== BLOC-2 complex member HPS5 (HPS5), Homo sapiens ==

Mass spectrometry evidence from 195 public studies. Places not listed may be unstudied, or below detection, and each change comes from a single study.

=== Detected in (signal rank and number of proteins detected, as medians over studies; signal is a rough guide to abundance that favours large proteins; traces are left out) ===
mature monocyte-derived dendritic cells (Homo sapiens with human herpesvirus 1); #730 of 3800 (1 study)
BEAS-2B cells; #500 of 970 (1 study)
Flp-In 293 cells; #1500 of 7700 (1 study)
HMy2.C1R cells; #1800 of 7700 (1 study)
monocyte-derived mature dendritic cells (Homo sapiens with Human alphaherpesvirus 1); #1300 of 3900 (1 study)
PC-3 cells; #2200 of 7600 (3 studies, 2100 to 4100)
A2780 cells; #2300 of 7300 (1 study)
iPSC-derived microglia; #2300 of 6500 (1 study)
colon cancer cells; #2300 of 6100 (1 study)
NCI-H1568 cells; #2500 of 7200 (1 study)
JJN-3 cells; #2800 of 8400 (1 study)
cholangiocytes; #2700 of 7500 (1 study)
hTERT RPE-1 cells; #2900 of 7800 (2 studies, 2500 to 3300)
K029A cells; #2700 of 6600 (1 study)
liver; #2700 of 6300 (2 studies, 850 to 4600)
SK-MEL-28 cells; #3700 of 11000 (1 study)
RC-K8 cells; #3100 of 7800 (1 study)
A549 cells (Homo sapiens with Simian adenovirus Y25 with Severe acute respiratory syndrome coronavirus 2); #2900 of 6400 (1 study)
HPAC cells; #2800 of 6100 (1 study)
patient-derived tumoroids; #3000 of 6600 (1 study)
D283 Med cells; #3600 of 9600 (1 study)
NCI-H929 cells; #3500 of 8500 (1 study)
iPSC-derived retinal pigment epithelium; #3300 of 7600 (1 study)
LNCaP cells; #3400 of 7800 (2 studies, 3200 to 3600)
MelJuSo cells; #3200 of 6700 (1 study)
1321N1 cells; #4000 of 11000 (1 study)
OV231 cells; #3400 of 7200 (1 study)
HAP1 cells; #3700 of 8500 (3 studies, 1300 to 5800)
THP-1 macrophages (Homo sapiens with Vaccinia virus); #3400 of 7200 (1 study)
K562 cells; #3600 of 7900 (4 studies, 1200 to 5700)
melanoma cells; #3600 of 7400 (1 study)
OV81.2 cells; #3500 of 7200 (1 study)
MRC-5 cells; #3300 of 5900 (1 study)
HEK293T cells; #3800 of 8100 (7 studies, 2500 to 6300)
THP-1 macrophages; #3200 of 5600 (3 studies, 2700 to 3300)
THP-1 cells; #3400 of 6100 (2 studies, 3100 to 3700)
A-498 cells; #3700 of 7400 (1 study)
PANC-1 cells; #3800 of 7800 (3 studies, 1000 to 5100)
anterior lens capsule; #3200 of 5500 (1 study)
cervical squamous cell carcinoma cells; #3500 of 6300 (1 study)
MRC-5 cells (Homo sapiens with Simian adenovirus Y25 with Severe acute respiratory syndrome coronavirus 2); #3400 of 5900 (1 study)
articular chondrocytes; #3800 of 7200 (1 study)
HMC3 cells; #4100 of 8200 (1 study)
RCC4 cells; #3600 of 6300 (1 study)
monocyte-derived macrophages; #3500 of 5800 (2 studies, 3100 to 3800)
NCI-H660 cells; #4500 of 9500 (1 study)
KBM-7 cells; #4100 of 7500 (1 study)
iPSC-derived midbrain progenitor cells; #3900 of 6700 (1 study)
2-cell embryo; #3700 of 6100 (1 study)
Calu-3 cells (Homo sapiens with Severe acute respiratory syndrome coronavirus 2); #4100 of 7500 (2 studies, 3500 to 4800)
MM.1S cells; #4400 of 8300 (1 study)
lung; #4800 of 9800 (2 studies, 4000 to 5600)
cultured breast cell line; #4000 of 6900 (1 study)
22Rv1 cells; #4200 of 7300 (1 study)
NALM-6 cells; #4400 of 8100 (1 study)
kidney tubular epithelial cells; #4700 of 9200 (1 study)
iPSC-derived cardiomyocytes; #3800 of 6000 (1 study)
cancer-associated fibroblasts; #4000 of 6700 (2 studies, 3900 to 4200)
cancer cell lines; #4000 of 6600 (1 study)
HFFF-TERT fibroblasts (Homo sapiens with Human betaherpesvirus 5); #4200 of 7000 (2 studies, 3600 to 4700)
OCI-Ly1 cells; #4400 of 7900 (1 study)
RKO cells; #4200 of 7000 (1 study)
induced pluripotent stem cells; #4400 of 7800 (5 studies, 2900 to 5000)
A549 cells; #4300 of 7200 (8 studies, middle half 2800 to 4800)
embryoid bodies; #4900 of 9500 (1 study)
renal proximal tubular epithelial cells (Homo sapiens with BK polyomavirus); #4000 of 6400 (1 study)
mesangial cells; #4200 of 6800 (1 study)
Huh7 cells; #4800 of 9000 (4 studies, 3900 to 6100)
SH-SY5Y cells; #4800 of 8900 (6 studies, 4100 to 6100)
iPSC-derived macrophages; #4900 of 9100 (1 study)
HFFF-TERT fibroblasts (Homo sapiens with human cytomegalovirus); #3900 of 5800 (1 study)
renal proximal tubular epithelial cells; #4100 of 6400 (1 study)
Jurkat cells; #4500 of 7700 (3 studies, 3600 to 5200)
HEK293 cells; #4800 of 8800 (6 studies, 3100 to 6300)
MEL202 R625G-DEG cells; #4600 of 7900 (1 study)
HT-1080 cells; #4800 of 8900 (1 study)
mesenchymal stem cells; #4300 of 6900 (2 studies, 4000 to 4600)
pleura; #3900 of 5500 (1 study)
fibroblasts (Homo sapiens with Murine respirovirus); #4400 of 7300 (1 study)
fibroblasts; #4500 of 7300 (1 study)
OVCAR-3 cells; #4900 of 8700 (2 studies, 3300 to 6400)
HL-60 cells; #4000 of 5900 (1 study)
NB1 cells; #4800 of 8300 (2 studies, 4100 to 5600)
valve interstitial cells; #4600 of 7600 (1 study)
iPSC-derived endothelial cells; #4400 of 6700 (1 study)
LPS141 cells; #4800 of 8200 (1 study)
ARPE-19 cells; #4900 of 8300 (1 study)
MM6 cells; #4100 of 5900 (1 study)
SK-MEL-2 cells; #4400 of 6600 (1 study)
BLM cells; #4800 of 7700 (1 study)
prostate cancer cells; #5400 of 9600 (1 study)
SW480 cells; #5200 of 8800 (2 studies, 5000 to 5300)
A549-hACE2 cells; #4500 of 6700 (1 study)
A549-hACE2 cells (Homo sapiens with Severe acute respiratory syndrome coronavirus 2); #4500 of 6700 (1 study)
HCT116 cells; #4800 of 7700 (6 studies, 1800 to 6200)
SKOV3-IP1 cells; #4400 of 6300 (1 study)
A431 cells; #4900 of 7900 (1 study)
LS180 cells; #5800 of 11000 (1 study)
TIG-3 cells; #4500 of 6700 (1 study)
Calu-3 cells; #4800 of 7400 (2 studies)
retinal pigment epithelium; #4700 of 7100 (1 study)
MCF7 cells; #5100 of 8200 (2 studies, 4800 to 5300)
NCI-H1975 cells; #5000 of 7900 (1 study)
HUVEC; #4600 of 6500 (3 studies, 4000 to 5900)
SK-MEL-147 cells; #5000 of 8000 (1 study)
MDA-MB-231 cells; #5500 of 9300 (5 studies, 2400 to 6300)
GSC456 glioblastoma stem cells; #4800 of 7000 (1 study)
cultured cancer cells; #5300 of 8300 (1 study)
U2OS cells; #5200 of 8100 (4 studies, 3400 to 6500)
microglia; #4900 of 7200 (1 study)
NCI-H2030 cells; #5200 of 7900 (1 study)
1BR3-hTERT cells; #5000 of 7400 (1 study)
embryonic stem cells; #5600 of 9200 (2 studies, 5500 to 5700)
trophectoderm-like cells; #5400 of 8600 (1 study)
LM2 cells; #4900 of 7100 (1 study)
MCF10A cells; #5400 of 8400 (2 studies, 4800 to 5900)
iPSC-derived astrocytes (Homo sapiens with JC polyomavirus); #5100 of 7600 (1 study)
lymphoma cell lines; #5700 of 9100 (1 study)
SU.86.86 cells; #5300 of 7900 (1 study)
HT-29 cells; #5800 of 9400 (2 studies, 5800 to 5900)
ovarian tumor; #5700 of 8900 (1 study)
HEK293 Flp-In cells; #5700 of 8400 (1 study)
Mast97 cells; #5800 of 8700 (1 study)
MDA-MB-468 cells; #6500 of 11000 (1 study)
foreskin fibroblasts; #6000 of 9000 (1 study)
A375 cells; #5700 of 8100 (3 studies, 4100 to 6300)
DLD-1 cells; #6200 of 8900 (3 studies, 4100 to 6400)
colorectal tumor; #6600 of 10000 (1 study)

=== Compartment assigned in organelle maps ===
cytosol; NCI-H1568 cells, NCI-H2009 cells, NCI-H727 cells, HEK293 cells
nucleus (UniProt gives cytoplasm and cytosol); U2OS cells, Flp-In 293 cells
cytosol, including cytoskeleton; MCF7 cells, NCI-H322 cells

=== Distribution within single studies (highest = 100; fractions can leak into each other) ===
SK-MEL-2 cells 100, LPS141 cells 71, BLM cells 65, A431 cells 64, down to Jurkat cells 32
HPAC cells 100, PANC-1 cells 45, AsPC-1 cells 17, SW1990 cells 6, down to MIA PaCa-2 cells 2

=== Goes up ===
human HCC827 lung adenocarcinoma cells; gefitinib-resistant HCC827/GR vs parental HCC827: 2.4× (n=3)
human Hep3B hepatoma cells with endogenous PNPLA3 (HiBiT-tagged); PNPLA3-I148M vs wild-type PNPLA3: 1.4× (n=8)
induced hepatocytes differentiated from human iPSCs in culture vs human induced pluripotent stem cells; induced hepatocytes vs iPSCs, both control: 2.9× (n=5)
H9 human embryonic stem cells differentiating into induced neurons by NGN2 induction; day 8 vs day 0 of neuronal differentiation: 1.4× (n=2)
H9 human embryonic stem cells differentiating into induced neurons by NGN2 induction; day 10 vs day 0 of neuronal differentiation: 1.4× (n=2)
H9 human embryonic stem cells differentiating into induced neurons by NGN2 induction; day 12 vs day 0 of neuronal differentiation: 1.4× (n=2)
human Ff-I01 iPSCs differentiated into hepatocyte-like cells in 2D culture; day 21 of differentiation vs day 0 iPSCs: 1.5× (n=3)
human MCF10A cells; TGF-β1 (10 days) vs untreated: 1.4× (n=2)
human MDA-MB-231 breast cancer cells; palbociclib (7 days) vs DMSO, in serum-containing medium: 1.5× (n=2)
human MDA-MB-231 breast cancer cells; palbociclib (7 days) vs DMSO, serum-free medium for the last 24 h: 1.6× (n=3)
human PaTu-8902 pancreatic cancer cells; 500 nM brequinar (7 days) vs DMSO: 1.4× (n=3)
human PaTu-8902 pancreatic cancer cells; 5 uM brequinar (7 days) vs DMSO: 1.6× (n=3)
single human RKO cells; fixed for 20 min (0.3) vs fresh: 1.5× (n=17)
human SH-SY5Y neuroblastoma cells; differentiated vs undifferentiated, wild type: quantified only in Diff WT (n=3)
human SK-HEP-1 hepatocellular carcinoma cells; 3D culture vs 2D culture: 1.5× (n=4)

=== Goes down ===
BRAF-inhibitor-resistant human A375R melanoma cells selected with PLX4032; CR-1-31-B (10 nM, 36 h) vs DMSO: 1.5× (n=4)
human A549-ACE2 cells; DZNep vs vehicle, SARS-CoV-2 infected: 1.6× (n=4)
human ASC/TERT1 adipose-derived mesenchymal stem cells carrying an empty vector; osteogenic induction for 14 days vs growth medium (day 0), mock control cells: 1.5× (n=3)
primary B cells isolated from human peripheral blood and cultured; EBV infection (4 days) vs uninfected: 1.4× (n=3)
primary B cells isolated from human peripheral blood and cultured; EBV infection (7 days) vs uninfected: 1.4× (n=3)
primary B cells isolated from human peripheral blood and cultured; EBV infection (14 days) vs uninfected: 1.3× (n=3)
primary B cells isolated from human peripheral blood and cultured; EBV infection (28 days) vs uninfected: 1.3× (n=3)
human Calu-3 cells; SARS-CoV-2 infection (24 h) vs mock: 1.4× (n=3)
cultured human cells; FBL knockdown vs scrambled control, 96 h: 1.3× (n=3)
embryoid bodies differentiated from human hi12 iPSCs vs human hi12 induced pluripotent stem cells; embryoid bodies vs iPSCs: 1.5× (n=3)
human HCT-116 colon cancer cells; CB039 (24 h) vs DMSO: 1.7× (n=4)
human HEK293T cells; HBO1 overexpression vs empty vector: quantified only in vector control (n=3)
human HMC3 microglial cells; narciclasine (24 h) vs DMSO: 2.2× (n=3)
human Huh7 hepatoma cells; MERS-CoV infection (24 h) vs mock: 1.3× (n=3)
proliferative early-passage human IMR90 lung fibroblasts; DMAG-17 (3 days) vs untreated: 3.9× (n=3)
human hiPSC-derived Ngn2-induced neurons vs human hiPSCs; Ngn2-induced neurons (18 days) vs hiPSCs: 3.4× (n=2)
human induced pluripotent stem cells 201B7 vs human dermal fibroblasts HDF1388 in culture; iPSC 201B7 vs parental dermal fibroblasts: 2.5× (n=3)
human KOLF2.1J iPSCs differentiated into neurons in culture; day 7 of neuronal differentiation vs undifferentiated iPSCs: 2.8× (n=5)
human KOLF2.1J iPSCs differentiated into neurons in culture; day 10 of neuronal differentiation vs undifferentiated iPSCs: 2.1× (n=5)
human KOLF2.1J iPSCs differentiated into neurons in culture; day 14 of neuronal differentiation vs undifferentiated iPSCs: 3.2× (n=5)
human KOLF2.1J iPSCs differentiated into neurons in culture; day 21 of neuronal differentiation vs undifferentiated iPSCs: 3.6× (n=5)
human KOLF2.1J iPSCs differentiated into neurons in culture; day 28 of neuronal differentiation vs undifferentiated iPSCs: 6.9× (n=5)
human Ff-I01 iPSCs differentiated into hepatocyte-like cells in 2D culture; day 7 of differentiation vs day 0 iPSCs: 1.5× (n=3)
human K029A melanoma cells; chronic BRAF-inhibitor resistant vs parental, both DMSO-treated: 2× (n=3)
human MCF7 breast cancer cells; tamoxifen-resistant (TAMR) vs parental, both serum-starved and unstimulated: 2.1× (n=3)
human MIA PaCa-2 pancreatic cancer cells; JPH203 vs untreated: 1.4× (n=3)
human NCI-H1944 lung adenocarcinoma cells; IFN-γ (24 h) vs no IFN-γ, both with negative control siRNA: 1.4× (n=3)
human NCI-H1944 lung adenocarcinoma cells; IFN-γ (48 h) vs no IFN-γ, both with negative control siRNA: 1.4× (n=3)
human NCI-H1944 lung adenocarcinoma cells; IFN-γ (24 h) vs no IFN-γ, both with PTP4A1 siRNA: 1.5× (n=3)
human ReNcell neural stem cells differentiated into neurons; day 18 vs day 0 of neuronal induction, 3D culture: 1.4× (n=2)
human RPE1 cells arrested in G1 with palbociclib; palbociclib alone (enlarged) vs palbociclib plus Torin1 for 6 days: 2× (n=3)
human UM-Chor1 chordoma cells expressing Cas9; TBXT-inhibiting DARPin D4 vs control DARPin E3_5, both with non-targeting sgRNA: 1.8× (n=3)
human UM-Chor1 chordoma cells expressing Cas9; TBXT-inhibiting DARPin D4 vs control DARPin E3_5, both with IGFBP3 knockout: 1.6× (n=3)

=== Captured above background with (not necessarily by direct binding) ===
streptavidin pull-downs of biotinylated proteins from human MRC-5/hTERT lung fibroblasts expressing TurboID fusions; IFNAR2-TurboID vs Lyn11-GFP-TurboID, both with IFN-α2 for 60 min: 11× (n=3)

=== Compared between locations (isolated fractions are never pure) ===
Homo sapiens CD4+ T cells; nucleus vs cytosol, resting cells: 3.9× lower (n=3)
Homo sapiens CD4+ T cells; membrane/organelle fraction vs cytosol, resting cells: 2.2× lower (n=3)
Homo sapiens; cultured fibroblasts vs cultured keratinocytes: 50× lower (n=5)
Homo sapiens; foreskin fibroblasts vs HS980 embryonic stem cells: 1.5× higher (n=3)

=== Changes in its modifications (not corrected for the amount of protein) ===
S429 phosphorylation (Q9UPZ3): human DLD-1 cells; 10% serum (10 min) vs untreated: 52× higher (n=4)
S429 phosphorylation (Q9UPZ3): human ML-1 cells; 10% serum (10 min) vs untreated: 11× higher (n=4)
S432 phosphorylation (Q9UPZ3): human cardiac myocytes (HCM) in culture; 10% serum (10 min) vs untreated: 3.9× lower (n=4)
S437 phosphorylation (Q9UPZ3): human BT-474 cells; 10% serum (10 min) vs untreated: 41× lower (n=4)
S437 phosphorylation (Q9UPZ3): human HCT116 cells; Salmonella infection (30 min) vs uninfected: 2.4× higher (n=3)
S437 phosphorylation (Q9UPZ3): human OVCAR5 ovarian cancer cells; cisplatin for 24 h vs untreated, V5-CT45 cells: quantified only in CT45 cisplatin 24h (n=4)
S461 phosphorylation (Q9UPZ3): human DLD-1 cells; 10% serum (10 min) vs untreated: 2.4× higher (n=4)
S461 phosphorylation (Q9UPZ3): human H1944 lung adenocarcinoma cells grown after hormone deprivation; hydrocortisone (2.75 µM, 48 h) vs vehicle: 4.3× higher (n=3)
S461 phosphorylation (Q9UPZ3): human SW-480 colorectal adenocarcinoma cells; LB-100 (4 µM, 12 h) vs untreated: 1.7× lower (n=4)
S463 phosphorylation (Q9UPZ3): human SW-480 colorectal adenocarcinoma cells; LB-100 (4 µM, 12 h) vs untreated: 1.6× lower (n=4)
S534 phosphorylation (Q9UPZ3): human BT-474 cells; 10% serum (10 min) vs untreated: 1.5× lower (n=4)
S534 phosphorylation (Q9UPZ3): human cardiac myocytes (HCM) in culture; 10% serum (10 min) vs untreated: 4× lower (n=4)
S534 phosphorylation (Q9UPZ3): human DLD-1 cells; 10% serum (10 min) vs untreated: 2.3× lower (n=4)
S534 phosphorylation (Q9UPZ3): human HaCaT cells; 10% serum (10 min) vs untreated: 2.3× lower (n=4)
S534 phosphorylation (Q9UPZ3): human HCT116 cells; Salmonella infection (30 min) vs uninfected: 1.6× lower (n=3)
S534 phosphorylation (Q9UPZ3): human ML-1 cells; 10% serum (10 min) vs untreated: 3.3× lower (n=4)
S534 phosphorylation (Q9UPZ3): human RPE1 epithelial cells; DYRK1B-SFB overexpression (doxycycline, 36 h) vs DYRK1B control line: 3.2× higher (n=2)
S534 phosphorylation (Q9UPZ3): human RPE-1 retinal pigment epithelial cells; DYRK1A(WT)-SFB overexpression vs parental: 4.8× higher (n=4)
S534 phosphorylation (Q9UPZ3): human RPE-1 retinal pigment epithelial cells; kinase-dead DYRK1A(K188R)-SFB vs wild-type DYRK1A-SFB overexpression: 3.6× lower (n=4)
S534 phosphorylation (Q9UPZ3): differentiated human SGBS adipocytes at day 12; 2 µM rosiglitazone vs solvent control: quantified only in rosiglitazone (n=4)
S548 phosphorylation (Q9UPZ3): human BL-2 Burkitt lymphoma cells; 30 min anti-IgM stimulation vs unstimulated, both with DMSO solvent: 2× higher (n=2)
S563 phosphorylation (Q9UPZ3): human 5637 bladder cancer cells; hypoxia and glucose deprivation vs normoxia and glucose-replete: 2.5× lower (n=3)
S563 phosphorylation (Q9UPZ3): human HCT116 cells; Salmonella infection (2 h) vs uninfected: 1.6× lower (n=3)
S563 phosphorylation (Q9UPZ3): human MIA PaCa-2 pancreatic cancer cells; MRTX1257 (24 h) vs DMSO: 1.4× lower (n=4)
S563 phosphorylation (Q9UPZ3): human PANC-1 pancreatic carcinoma cells; vvDD-IL2 vaccinia virus infection vs mock: 1.6× lower (n=4)
S563 phosphorylation (Q9UPZ3): human pluripotent stem cells differentiating into cerebral organoids; 4 days vs 0 min of differentiation: 1.5× lower (n=4)
S563 phosphorylation (Q9UPZ3): human pluripotent stem cells differentiating into cerebral organoids; 8 days vs 0 min of differentiation: 1.5× lower (n=4)
S563 phosphorylation (Q9UPZ3): human T24 bladder cancer cells; hypoxia and glucose deprivation vs normoxia and glucose-replete: 2.2× lower (n=3)
S602 phosphorylation (Q9UPZ3): human BL-2 Burkitt lymphoma cells; 30 min anti-IgM stimulation vs unstimulated, both with DMSO solvent: 1.8× higher (n=2)
S602 phosphorylation (Q9UPZ3): human PANC-1 pancreatic carcinoma cells; vvDD-IL2 vaccinia virus infection vs mock: 1.5× higher (n=4)
S695 phosphorylation (Q9UPZ3): human RPE1 epithelial cells; DYRK1B-SFB overexpression (doxycycline, 36 h) vs DYRK1B control line: 1.5× lower (n=2)
S712 phosphorylation (Q9UPZ3): human BL-2 Burkitt lymphoma cells; 30 min anti-IgM stimulation vs unstimulated, both with DMSO solvent: 3.2× higher (n=2)
S712 phosphorylation (Q9UPZ3): human PANC-1 pancreatic carcinoma cells; vvDD-IL2 vaccinia virus infection vs mock: 1.8× higher (n=4)
T562 phosphorylation (Q9UPZ3): human retinal pigment epithelial cells; USP7 inhibitor (4 h) vs untreated: 1.3× lower (n=2)
T562 phosphorylation (Q9UPZ3): human retinal pigment epithelial cells; okadaic acid vs untreated: 1.3× lower (n=3)